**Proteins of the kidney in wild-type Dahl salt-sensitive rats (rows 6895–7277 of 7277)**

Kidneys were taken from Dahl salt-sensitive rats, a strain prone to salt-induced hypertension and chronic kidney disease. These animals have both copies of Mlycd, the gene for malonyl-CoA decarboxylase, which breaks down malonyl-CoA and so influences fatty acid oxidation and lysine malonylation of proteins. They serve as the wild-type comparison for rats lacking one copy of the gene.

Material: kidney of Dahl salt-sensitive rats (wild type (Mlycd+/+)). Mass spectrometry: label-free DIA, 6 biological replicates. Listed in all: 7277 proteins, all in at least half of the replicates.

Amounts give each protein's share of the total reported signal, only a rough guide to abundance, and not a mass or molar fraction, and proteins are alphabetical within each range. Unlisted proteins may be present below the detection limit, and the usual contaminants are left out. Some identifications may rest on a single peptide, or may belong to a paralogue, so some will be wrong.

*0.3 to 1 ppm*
A0A0G2JXM2
A0A0G2JZE5
A0A8I5YC01
A0A8I5ZPP3
A0A8I6A4X2
A0A8I6ACU6
A0A8I6AI85
A0A8I6B4T5
A0A8I6G3E2
A0A8I6G5W8
A0A8I6GCP7
A0A8I6GJX2
A0A8J8XWH8
Abhd5 1-acylglycerol-3-phosphate O-acyltransferase ABHD5 [Q6QA69]
Abi3bp ABI family member 3 binding protein [A0A8I6AGS4]
Acd Adrenocortical dysplasia protein homolog [Q4FZR5]
Actr5 Actin-related protein 5 [D3ZAQ1]
Adam15 Disintegrin and metalloproteinase domain-containing protein 15 [Q9QYV0]
Adgrl1 Adhesion G protein-coupled receptor L1 [O88917]
Adss1 Adenylosuccinate synthetase isozyme 1 [M0R629]
Ahi1 Jouberin [Q6DTM3]
Akr1d1 Aldo-keto reductase family 1 member D1 [P31210]
Alas1 5-aminolevulinate synthase, non-specific, mitochondrial [P13195]
Ankrd49 Ankrd49 protein [B1WC29]
Apc Adenomatous polyposis coli protein [P70478]
Apoa5 Apolipoprotein A-V [Q9QUH3]
Aqp4 Aquaporin-4 [P47863]
Aqp7 Aquaporin-7 [P56403]
Arap3 ArfGAP with RhoGAP domain, ankyrin repeat and PH domain 3 [A0A0G2JVX3]
Atat1 Alpha-tubulin N-acetyltransferase 1 [Q6MG11]
Atg4d Cysteine protease [M0R5T6]
Atp12a Potassium-transporting ATPase alpha chain 2 [P54708]
Atp2b2 Plasma membrane calcium-transporting ATPase 2 [P11506]
B1WC88 UPF0729 protein C18orf32 homolog
B2RZ48
B3glct Beta-1,3-glucosyltransferase [A0A0G2JUT7]
B4galt7 Beta-1,4-galactosyltransferase [A0A0G2K4C0]
B5DF98
Baz1a Bromodomain adjacent to zinc finger domain protein 1A [F1M4U9]
Bbs2 BBSome complex member BBS2 [Q99MH9]
Bend7 BEN domain containing 7 [F1M8D4]
Bin2 Bridging integrator 2 [Q68FR2]
Blm DNA 3'-5' helicase [D3ZQW1]
Bmp1 Metalloendopeptidase [F1M798]
Bptf Bromodomain PHD finger transcription factor [A0A8I5ZVH2]
Cabin1 Calcineurin-binding protein cabin-1 [O88480]
Cacna1e Voltage-dependent R-type calcium channel subunit alpha-1E [Q07652]
Calcrl Calcitonin gene-related peptide type 1 receptor [Q63118]
Camkmt Calmodulin-lysine N-methyltransferase [B0K012]
Castor2 Cytosolic arginine sensor for mTORC1 subunit 2 [G3V665]
Ccdc86 Coiled-coil domain-containing protein 86 [Q5XIB5]
Cd302 CD302 antigen [Q5FVR3]
Cdadc1 Cytidine and dCMP deaminase domain-containing protein 1 [A0A8I6A0N0]
Cdcp1 CUB domain containing protein 1 [D3ZVA1]
Celsr1 Cadherin EGF LAG seven-pass G-type receptor 1 [F1MAS4]
Cep68 Centrosomal protein of 68 kDa [D3ZZ61]
Cep85 Centrosomal protein 85 [A0A0G2JUV7]
Ces2j Carboxylic ester hydrolase [D3ZP14]
Cfap298 Cilia- and flagella-associated protein 298 [Q5U3Z0]
Chd1 Chromodomain helicase DNA binding protein 1 [D4AAG9]
Chd8 Chromodomain-helicase-DNA-binding protein 8 [Q9JIX5]
Chst2 Sulfotransferase [M0R868]
Chtop Chromatin target of PRMT1 protein [Q498T2]
Clcnka Chloride channel protein ClC-Ka [Q06393]
Cntn3 Contactin-3 [Q62682]
Coa8 Cytochrome c oxidase assembly factor 8 [Q32Q90]
Corin Atrial natriuretic peptide-converting enzyme [Q80YN4]
Cpne5 Copine-5 [D3ZGN2]
Cyfip2 Cytoplasmic FMR1-interacting protein [A0A0G2JT63]
Cyp4f5 Cytochrome P450 4F5 [P51870]
D3ZF21
D3ZPW6
Dcbld1 Discoidin, CUB and LCCL domain containing 1 [D3ZFM7]
Ddrgk1 DDRGK domain-containing protein 1 [D3ZAS9]
Dennd4a DENN domain containing 4A [D4A518]
Dgkd Diacylglycerol kinase [F1M5T2]
Dhdds Alkyl transferase [Q5U2T2]
Dhrsx Polyprenol dehydrogenase [A0A8J8YGQ6]
Dhx34 DExH-box helicase 34 [M0R9X1]
Dicer1 ribonuclease III [E9PU15]
Dnajc28 DnaJ heat shock protein family (Hsp40) member C28 [Q6AYG2]
Dok1 Docking protein 1 [Q4QQV2]
Dusp7 Dual specificity protein phosphatase 7 [Q63340]
Dync2i2 Cytoplasmic dynein 2 intermediate chain 2 [A0A0G2QC64]
Ecrg4 Augurin [D4A540]
Edem3 alpha-1,2-Mannosidase [D4AB70]
Eef2k Eukaryotic elongation factor 2 kinase [P70531]
Ehbp1 EH domain binding protein 1 [F1LVX2]
Ehmt1 Euchromatic histone lysine methyltransferase 1 [A0A0G2K889]
Ell Elongation factor for RNA polymerase II [A0A8I6A799]
ENSRNOG00000065283 Ig-like domain-containing protein [M0R7Q2]
ENSRNOG00000068876 Gem-associated protein 8 [A0A8I5ZLJ0]
Eola2 Endothelium and lymphocyte associated ASCH domain 2 [D3ZPT1]
Errfi1 ERBB receptor feedback inhibitor 1 [P05432]
Eva1b Eva-1 homolog B [B2RZB3]
Exosc3 Ribosomal RNA-processing protein 40 [D3ZT51]
F7FI79
Fam110a Family with sequence similarity 110, member A [G4XVC3]
Fam135a Family with sequence similarity 135, member A [D3ZVB3]
Fam177a1 Family with sequence similarity 177, member A1 [A0A8I5Y661]
Fastkd1 FAST kinase domains 1 [D3ZFR0]
Fbxo31 F-box only protein 31 [B2RYN2]
Fbxo9 F-box only protein 9 [Q5U2X1]
Fes Tyrosine-protein kinase [D4A584]
Frem2 FRAS1 related extracellular matrix 2 [D3ZG74]
Gas7 Growth arrest-specific protein 7 [O55148]
Gbp5 Guanylate binding protein 5 [F1M9F6]
Gja1 Gap junction alpha-1 protein [P08050]
Gpatch2 G patch domain containing 2 [A0A8I6GC35]
Gpbp1 Vasculin [B1WBV9]
Gpn1 GPN-loop GTPase [A0A8I6ATM7]
Gpr162 G protein-coupled receptor 162 [D4AAS1]
Gpsm1 G-protein-signaling modulator 1 [Q9R080]
Gpsm3 G-protein-signaling modulator 3 [Q6MG88]
Gramd2b GRAM domain-containing protein 2B [Q5FVG8]
Hcfc2 Host cell factor 2 [Q5RKG2]
Helq Helicase POLQ-like [E9PT19]
Helz Helicase with zinc finger [A0A8I6GJ42]
Hmbox1 Homeobox containing 1 [A0A8I6GJY0]
Hmga1 High mobility group protein HMG-I/HMG-Y [Q8K585]
Hsd17b7 3-keto-steroid reductase/17-beta-hydroxysteroid dehydrogenase 7 [Q62904]
Ift52 Intraflagellar transport 52 [A0A8I5Y075]
Inf2 Inverted formin-2 [E9PT22]
Inhbc Inhibin beta C chain [Q9WUK5]
Itfg2 Integrin alpha FG-GAP repeat containing 2 [A0A8I6AHW3]
Itga2 Integrin alpha-2 [A0A0G2K470]
Itga4 Integrin alpha-4 [D3ZMQ3]
Itga7 Integrin alpha-7 [Q63258]
Jcad Junctional cadherin 5 associated [F1M6T3]
Jpt1 Jupiter microtubule associated homolog 1 [Q6AXU6]
Kcmf1 E3 ubiquitin-protein ligase KCMF1 [B2RZ97]
Kcnk5 Potassium channel, subfamily K, member 5 [Q2KTA6]
Kdm1b [histone-H3]-N(6),N(6)-dimethyl-L-lysine(4) FAD-dependent demethylase [D3ZP89]
Klhl20 Kelch-like protein 20 [D3Z8N4]
Kpna5 Importin subunit alpha-6 [Q56R16]
Lancl3 LanC-like protein 3 [D3ZG98]
Lix1l LIX1-like protein [Q5PQQ7]
Lmod1 Leiomodin-1 [A0A0G2K0D3]
LOC103694537 Mediator of RNA polymerase II transcription subunit 14 [A0A8I6A2B8]
Lrrk2 non-specific serine/threonine protein kinase [F1LNJ1]
Man1c1 alpha-1,2-Mannosidase [D3Z979]
Map3k11 Mitogen-activated protein kinase kinase kinase 11 [Q66HA1]
Map3k7 Mitogen-activated protein kinase kinase kinase 7 [P0C8E4]
Map4k2 Mitogen-activated protein kinase kinase kinase kinase [D3ZXB1]
Mcc MCC regulator of WNT signaling pathway [A0A0G2K098]
Mcm6 DNA replication licensing factor MCM6 [Q62724]
Mdc1 Mediator of DNA damage checkpoint protein 1 [Q5U2M8]
Mecom MDS1 and EVI1 complex locus [A0A8I6ASQ3]
Mfsd6 Major facilitator superfamily domain-containing protein 6 [D3ZCJ3]
Mgrn1 E3 ubiquitin-protein ligase MGRN1 [Q5XIQ4]
Micall2 MICAL-like protein 2 [D3ZEN0]
Mief2 Mitochondrial dynamics protein MID49 [A0A8I6GLF2]
Mmab Corrinoid adenosyltransferase MMAB [A0A8I5ZM23]
Morf4l2 Mortality factor 4-like protein 2 [Q6QI89]
Mpp2 MAGUK p55 subfamily member 2 [D3ZAA9]
Mpped2 Metallophosphoesterase MPPED2 [B1WBP0]
Mpv17 Mitochondrial inner membrane protein Mpv17 [Q5BK62]
Msl1 Male-specific lethal 1 homolog [A0A8I5ZM69]
Mtmr14 Myotubularin related protein 14 [D3ZMA2]
Myadm Myeloid-associated differentiation marker [Q6VBQ5]
Myoc Myocilin [Q9R1J4]
Nabp2 SOSS complex subunit B1 [Q3SWT1]
Nacc2 Nucleus accumbens-associated protein 2 [Q562B4]
Ncaph Condensin complex subunit 2 [D4A8M7]
Nedd9 Enhancer of filamentation 1 [A0A0G2JZL7]
Nfkbia NF-kappa-B inhibitor alpha [Q63746]
Nfrkb Nuclear factor related to kappa-B-binding protein [D4A421]
Nfyc Nuclear transcription factor Y subunit gamma [Q62725]
Nhsl1 NHS-like 1 [A0A8I6ASC1]
Nol10 Nucleolar protein 10 [Q66H99]
Nostrin Nostrin [Q5I0D6]
Nphp4 Nephrocystin 4 [G3V9Y6]
Nrde2 NRDE-2, necessary for RNA interference, domain containing [A0A8I6AG13]
Ofd1 Ofd1 centriole and centriolar satellite protein [A0A8I6AA62]
Olr1 Oxidized low-density lipoprotein receptor 1 [O70156]
Or5j1 Olfactory receptor [D3ZTP7]
Pan3 PAN2-PAN3 deadenylation complex subunit PAN3 [D4ADM2]
Pex19 Peroxisomal biogenesis factor 19 [Q9QYU1]
Phactr2 Phosphatase and actin regulator 2 [P62025]
Pik3r6 Phosphoinositide-3-kinase, regulatory subunit 6 [A0A8I6G942]
Pinx1 PIN2/TERF1-interacting telomerase inhibitor 1 [A4L691]
Pld1 Phospholipase D1 [P70496]
Pld6 Mitochondrial cardiolipin hydrolase [D4ADQ2]
Plekho1 Pleckstrin homology domain-containing family O member 1 [Q5BJM5]
Plxnc1 Plexin C1 [A0A8I5ZKT8]
Pms1 PMS1 homolog 1, mismatch repair system component [D4A651]
Pnisr PNN interacting serine and arginine rich protein [F1MAQ8]
Polr3e RNA polymerase III subunit E [D3ZP45]
Pomk Protein O-mannose kinase [Q4V8A9]
Ppp1r16b Protein phosphatase 1 regulatory inhibitor subunit 16B [D4AA72]
Prdm15 PR/SET domain 15 [D3ZQ99]
Prim2 DNA primase large subunit [O89044]
Ptprs Receptor-type tyrosine-protein phosphatase S [Q64605]
Q5M7T7
Q5RKH3 Uncharacterized protein KIAA1143 homolog
Qsox1 Sulfhydryl oxidase 1 [Q6IUU3]
R3hdm2 R3H domain containing 2 [A0A0G2K4E8]
Rai1 Retinoic acid induced 1 [A0A0G2K4G0]
Rapgef1 CRK SH3-binding GNRP [F1M8L9]
Rbm15b Putative RNA-binding protein 15B [D3ZHD6]
Rc3h1 RING-type E3 ubiquitin transferase [A0A8I5ZR20]
Rcor3 Rcor3 protein [B5DFE7]
Rdh7 Retinol dehydrogenase 7 [P55006]
Rgsl1 Regulator of G-protein signaling like 1 [F1M608]
Rhcg Ammonium transporter Rh type C [Q7TNN9]
Rhob Rho-related GTP-binding protein RhoB [P62747]
Rimbp2 RIMS-binding protein 2 [Q9JIR1]
Rsad1 Radical S-adenosyl methionine domain-containing protein [A0A8I6AFK0]
S100a9 Protein S100-A9 [P50116]
Saal1 Bq135360 [Q7TP01]
Sall1 Sal-like protein 1 [D3ZIF4]
Samd9 Sterile alpha motif domain containing 9 [A0A0G2JVW6]
Sbf2 SET binding factor 2 [A0A0G2K1T3]
Scaf8 SR-related and CTD-associated factor 8 [Q63623]
Senp7 Sentrin-specific protease 7 [D3ZF42]
Sh2b2 SH2B adapter protein 2 [Q9Z200]
Sh3bp5 SH3 domain-binding protein 5 [Q91Y80]
Shq1 Protein SHQ1 homolog [B4F784]
Slc10a5 Sodium/bile acid cotransporter 5 [Q4JLT5]
Slc1a5 Neutral amino acid transporter B(0) [D3ZJ25]
Slc23a2 Solute carrier family 23 member 2 [Q9WTW8]
Slc38a9 Neutral amino acid transporter 9 [Q3B8Q3]
Slc66a1 Lysosomal amino acid transporter 1 homolog [B0BMY1]
Slc9a9 Sodium/hydrogen exchanger 9 [D4A7H1]
Slco4c1 Solute carrier organic anion transporter family member 4C1 [Q71MB6]
Snupn Snurportin-1 [Q68FP5]
Snx25 Sorting nexin 25 [A0A8I5ZS17]
Srcap Snf2-related CREBBP activator protein [A0A8I5ZYJ1]
Stk11ip Serine/threonine-protein kinase 11-interacting protein [A0A0G2K9H2]
Stradb STE20-related kinase adapter protein beta [D3ZVH0]
Sufu Suppressor of fused homolog [A0A8I6A606]
Sumf1 Formylglycine-generating enzyme [D4A7I8]
Svep1 Sushi, von Willebrand factor type A, EGF and pentraxin domain-containing protein 1 [P0C6B8]
Sytl2 Synaptotagmin-like protein 2 [A0A8I6AM63]
Tafazzin Tafazzin family protein [A0A0G2K0X0]
Tamalin General receptor for phosphoinositides 1-associated scaffold protein [Q8R4T5]
Tbl3 Transducin beta-like protein 3 [Q5U2W5]
Tbx18 T-box transcription factor 18 [D4A1V6]
Tdp1 Tyrosyl-DNA phosphodiesterase 1 [Q4G056]
Thsd4 Thrombospondin type-1 domain-containing protein 4 [A0A8I6AN95]
Timm22 Mitochondrial import inner membrane translocase subunit Tim22 [Q9JKW1]
Tor1aip2l1 Torsin 1A interacting protein 2 like 1 [A0A8I6ATS8]
Traf3 TNF receptor-associated factor [A0A0G2K7X2]
Traf3ip2 Traf3 interacting protein 2 [A0A8I6GLR0]
Trak2 Trafficking kinesin-binding protein 2 [Q8R2H7]
Trpm4 Transient receptor potential cation channel subfamily M member 4 [Q9ESQ5]
Tsks Testis-specific serine kinase substrate [P60531]
Tsr1 Pre-rRNA-processing protein TSR1 homolog [D3ZEM8]
Ttf2 Transcription termination factor 2 [A0A0G2K8A6]
Ttl Tubulin--tyrosine ligase [Q9QXJ0]
Ubox5 U-box domain containing 5 [F7F9W0]
Usp3 Ubiquitin carboxyl-terminal hydrolase [A0A8I6A351]
Usp54 Ubiquitin carboxyl-terminal hydrolase 54 [Q6IE24]
Ust Uronyl 2-sulfotransferase [D3ZPB6]
Vwa2 von Willebrand factor A domain-containing protein 2 [D4A0J4]
Wdfy4 WDFY family member 4 [D4A748]
Wdr75 WD repeat-containing protein 75 [A0A0G2K9A7]
Wdtc1 WD and tetratricopeptide repeats protein 1 [D4A7Z0]
Xpo6 Exportin-6 [G3V858]
Ybx2 Y box binding protein 2 [D4A3P0]
Zbtb11 Zinc finger and BTB domain-containing protein 11 [D3ZDP9]
Zftraf1 Zinc finger TRAF-type-containing protein 1 [P0DW89]
Zmat3 Zinc finger matrin-type protein 3 [O08781]
Znf574 Zinc finger protein 574 [Q504L7]
Znf652 Zinc finger protein 652 [A1L1J6]

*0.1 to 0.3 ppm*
A0A8I6G706
Adnp2 ADNP homeobox 2 [A0A8I5ZJ89]
Agpat2 1-acyl-sn-glycerol-3-phosphate acyltransferase [D4AC45]
Ammecr1l AMMECR1 like [G3V9S2]
Apba1 Amyloid-beta A4 precursor protein-binding family A member 1 [O35430]
Arhgap4 Rho GTPase activating protein 4 [A0A0G2JVF0]
Atf7 Cyclic AMP-dependent transcription factor ATF-7 [G3V7X9]
Atn1 Atrophin-1 [P54258]
Atp5if1 ATPase inhibitor, mitochondrial [Q03344]
B5DFL6
Btbd8 BTB/POZ domain-containing protein 8 [D4A0X3]
C1qtnf6 Complement C1q tumor necrosis factor-related protein 6 [Q3T1I2]
Cadm4 Cell adhesion molecule 4 [Q1WIM1]
Ccdc144b Coiled-coil domain containing 144B [A0A0G2K414]
Chd6 Chromodomain-helicase-DNA-binding protein 6 [D3ZA12]
Cks1b Cyclin-dependent kinases regulatory subunit [B2RZ99]
Clcn3 H(+)/Cl(-) exchange transporter 3 [P51792]
Dmkn Dermokine [B2RYK9]
Dolpp1 Dolichyldiphosphatase [A0A0G2JUS5]
Dop1b DOP1 leucine zipper like protein B [A0A0G2JXD9]
Efna5 Ephrin-A5 [P97605]
Emilin2 EMILIN-2 [F1LXD8]
ENSRNOG00000067894 Ig-like domain-containing protein [F1M5J8]
Ezh1 [histone H3]-lysine(27) N-trimethyltransferase [F1LZH3]
Fabp7 Fatty acid-binding protein, brain [P55051]
Fam221a Protein FAM221A [Q4V8D7]
Fbxo39 F-box only protein 39 [Q66H10]
Fndc9 Fibronectin type III domain containing 9 [D3ZA48]
Gas6 Growth arrest-specific protein 6 [Q63772]
Gbp1 Guanylate binding protein 1 [A0A8I6GE08]
Gdpd1 Lysophospholipase D GDPD1 [Q0VGK4]
Gh1 Somatotropin [P01244]
Gkap1 G kinase-anchoring protein 1 [Q5XIG5]
Gpr75 G protein-coupled receptor 75 [D3Z826]
Hebp2 Heme-binding protein 2 [D3ZHC4]
Hspb6 Heat shock protein beta-6 [P97541]
Irs1 Insulin receptor substrate 1 [P35570]
Kctd5 BTB/POZ domain-containing protein KCTD5 [B5DEL1]
Kdm4c [histone H3]-trimethyl-L-lysine(9) demethylase [F1LS62]
Klra22 Killer cell lectin-like receptor subfamily A, member 22 [A0A0G2K1B9]
Lep Leptin [P50596]
Lrrc58 Leucine rich repeat containing 58 [D3ZWP8]
Lrrc9 Leucine rich repeat containing 9 [D4AAU7]
Map3k1 Mitogen-activated protein kinase kinase kinase 1 [Q62925]
Med4 Mediator of RNA polymerase II transcription subunit 4 [Q561Q8]
Mtmr7 Myotubularin related protein 7 [A0A8I6AEZ2]
Nat2 Arylamine N-acetyltransferase 2 [P50298]
Nek4 non-specific serine/threonine protein kinase [A0A8I6A574]
Nr2c1 Nuclear receptor subfamily 2 group C member 1 [Q8VIJ4]
Ogfrl1 Opioid growth factor receptor-like protein 1 [Q4KLH3]
Orc3 Origin recognition complex subunit 3 [Q4R180]
Otud1 OTU domain-containing protein 1 [D3ZNC0]
Parp16 Protein mono-ADP-ribosyltransferase PARP16 [Q5U2Q4]
Pdgfc Platelet-derived growth factor C [Q9EQX6]
Pgap6 Post-GPI attachment to proteins 6 [D3ZKI8]
Polk DNA polymerase kappa [A0A0G2K4L7]
Ptov1 Prostate tumor-overexpressed gene 1 protein homolog [Q5U2W6]
Q5I287
Q6AYI8
Slc45a4 Solute carrier family 45 member 4 [D4ADC6]
Srp19 Signal recognition particle 19 kDa protein [B2RZ66]
Terb1 Telomere repeat binding bouquet formation protein 1 [A0A0G2KAQ9]
Ttc3 E3 ubiquitin-protein ligase TTC3 [D3ZSP7]
Tubgcp5 Gamma-tubulin complex component [D4A2A9]
Uox Uricase [P09118]
Urb2 URB2 ribosome biogenesis homolog [D4AAN0]
Yod1 Ubiquitin thioesterase OTU1 [Q32Q05]
Zbtb33 Transcriptional regulator Kaiso [D3ZAN8]
Zc3h6 Zinc finger CCCH type containing 6 [F1LTU5]
Zc3h8 Zinc finger CCCH type containing 8 [F7FCG9]
Zfp280d Zinc finger protein 280D [A0A0G2JU78]
Zfp768 Zinc finger protein 768 [D3ZGK0]
Znhit1 Zinc finger, HIT-type containing 1 [A0A0G2K5F7]
Znhit6 Zinc finger, HIT-type containing 6 [A0A8I5ZXU8]

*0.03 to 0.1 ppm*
A0A8I5ZMG5
A0A8I6AKN1
Ago4 Protein argonaute-4 [F1LUQ5]
Ahr Aryl hydrocarbon receptor [P41738]
Alkbh3 Alpha-ketoglutarate-dependent dioxygenase alkB homolog 3 [Q5XIC8]
C8h19orf38 Similar to human chromosome 19 open reading frame 38 [D3ZMI7]
Fbln2 Fibulin-2 [G3V6X1]
Heca Hdc homolog, cell cycle regulator [F1M590]
Itga2b Integrin alpha-IIb [A0A8I6GGN2]
Lcor Ligand dependent nuclear receptor corepressor [A0A8I5Y016]
Lrwd1 Leucine-rich repeat and WD repeat-containing protein 1 [A0A140UHX1]
Mapkapk5 non-specific serine/threonine protein kinase [F1LN87]
Noc4l Nucleolar complex protein 4 homolog [Q5I0I8]
Obi1 ORC ubiquitin ligase 1 [D3ZAB6]
Otud5 OTU domain-containing protein 5 [Q2YDU3]
Prg4 Proteoglycan 4 [A0A8I6A1N7]
Reep5 Receptor expression-enhancing protein 5 [B2RZ37]
Rnf169 RING-type E3 ubiquitin transferase [F1LV79]
Smim13 Small integral membrane protein 13 [D3ZR35]
Xkr4 XK-related protein 4 [Q5GH59]
Yif1a Protein YIF1 [B0BMV4]
Yipf6 Protein YIPF6 [Q4QQU5]
Zfp462 Zinc finger protein 462 [D3ZFG7]
Zfp518b Zinc finger protein 518B [D4ABC6]

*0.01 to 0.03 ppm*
Abca16 ATP-binding cassette, subfamily A (ABC1), member 16 [D3ZQI3]
Elfn2 Extracellular leucine-rich repeat and fibronectin type III domain containing 2 [D3ZH36]
Fmn1 Formin 1 [D4A4Y9]
Hps1 HPS1, biogenesis of lysosomal organelles complex 3 subunit 1 [A0A8I6AEI1]
Lrp4 Low-density lipoprotein receptor-related protein 4 [Q9QYP1]
S100b Protein S100-B [P04631]
Zfp217 Zinc finger protein 217 [D4AB75]

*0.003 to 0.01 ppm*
Agbl5 Cytosolic carboxypeptidase-like protein 5 [B2GV17]

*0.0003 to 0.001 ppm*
A0A0G2JZU8
Calcoco1 Calcium-binding and coiled-coil domain-containing protein 1 [Q66HR5]
Cyp24a1 1,25-dihydroxyvitamin D(3) 24-hydroxylase, mitochondrial [Q09128]
Maea E3 ubiquitin-protein transferase MAEA [Q5RKJ1]
Mau2 MAU2 chromatid cohesion factor homolog [D3Z8G8]
Muc5b Mucin 5B, oligomeric mucus/gel-forming [D3ZAU0]
Q66H33 Uncharacterized protein C3orf38 homolog
Rtp3 Receptor (chemosensory) transporter protein 3 [D4A1N0]
Sdc1 Syndecan-1 [P26260]
Zbp1 Z-DNA-binding protein 1 [Q8VDA5]

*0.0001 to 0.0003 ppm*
Mt-atp6 ATP synthase F(0) complex subunit a [P05504]
Slc50a1 Sugar transporter SWEET1 [D3ZH22]